# atp4, ATP synthase subunit 4, mitochondrial, Schizosaccharomyces pombe

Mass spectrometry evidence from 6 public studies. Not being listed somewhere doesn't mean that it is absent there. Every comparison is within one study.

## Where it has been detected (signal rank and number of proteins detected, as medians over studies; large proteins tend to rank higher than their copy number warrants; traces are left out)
• cultured cells: no. 540 of 1800 (4 studies, 520 to 710)

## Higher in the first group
• Schizosaccharomyces pombe whole-cell lysates | phosphate-free medium for 4 h vs before starvation | 1.4-fold
• Schizosaccharomyces pombe whole-cell lysates | phosphate-free medium for 8 h vs before starvation | 1.8-fold
• Schizosaccharomyces pombe whole-cell lysates | phosphate-free medium for 12 h vs before starvation | 1.9-fold
• Schizosaccharomyces pombe whole-cell lysates | phosphate-free medium for 24 h vs before starvation | 2.1-fold
• culture medium of Schizosaccharomyces pombe cells grown in defined synthetic medium for 12 h | phosphate starvation for 12 h vs phosphate-replete medium | 1.5-fold (n=3)